LOC_Os03g11570 (Os03g0214600 protein), Oryza sativa [Q10Q05]

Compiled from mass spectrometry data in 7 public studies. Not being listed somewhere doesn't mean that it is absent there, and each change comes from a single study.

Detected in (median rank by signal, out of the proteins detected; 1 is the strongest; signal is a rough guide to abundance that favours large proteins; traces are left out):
• leaf	no. 750 of 6200 (3 studies, 330 to 4600)
• seedling	no. 630 of 4200 (1 study)
• leaf (Oryza sativa with Magnaporthe oryzae)	no. 560 of 2300 (1 study)
• shoot (Oryza sativa with Rhizoctonia solani)	no. 1100 of 4300 (1 study)
• shoot	no. 1100 of 4300 (1 study)
• anther	no. 760 of 1700 (1 study)

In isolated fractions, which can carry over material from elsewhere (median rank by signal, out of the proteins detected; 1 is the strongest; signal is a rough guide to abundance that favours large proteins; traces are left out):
• leaf, plasma membrane	no. 230 of 2000 (1 study)
• shoot, extracellular vesicles (Oryza sativa with Rhizoctonia solani)	no. 980 of 3300 (1 study)
• shoot, extracellular vesicles	no. 1100 of 3900 (1 study)